**Acinetobacter baumannii htpX (Protease HtpX) [V5VA46]**

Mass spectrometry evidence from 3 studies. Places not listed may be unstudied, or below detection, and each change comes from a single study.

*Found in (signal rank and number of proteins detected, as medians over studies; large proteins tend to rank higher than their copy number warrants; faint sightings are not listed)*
cultured cells: #680 of 2000 (2 studies, 600 to 760)

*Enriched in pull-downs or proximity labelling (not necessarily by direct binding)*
Acinetobacter baumannii ATCC 17978 cultures, streptavidin pull-downs after photoaffinity labelling | 1x MIC photoaffinity probe with UV vs DMSO control without probe | quantified only in 1x probe (n=4)
Acinetobacter baumannii ATCC 17978 cultures, streptavidin pull-downs after photoaffinity labelling | 1x MIC photoaffinity probe with UV vs the same probe without UV | quantified only in 1x probe (n=4)